== Slc25a20 Mitochondrial carnitine/acylcarnitine carrier protein, Mesocricetus auratus [A0A1U7QAV5] ==

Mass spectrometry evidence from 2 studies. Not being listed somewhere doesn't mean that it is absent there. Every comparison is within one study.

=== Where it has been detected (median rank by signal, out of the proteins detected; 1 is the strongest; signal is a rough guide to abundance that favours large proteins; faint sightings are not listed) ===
• BHK-21 cells — rank 2200 of 7000 (1 study)
• inferior colliculus — rank 2000 of 5000 (1 study)

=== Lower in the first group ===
• 4 °C cold exposure vs 37 °C, in hamster BHK-21 fibroblast cells: 1.6x (n=4)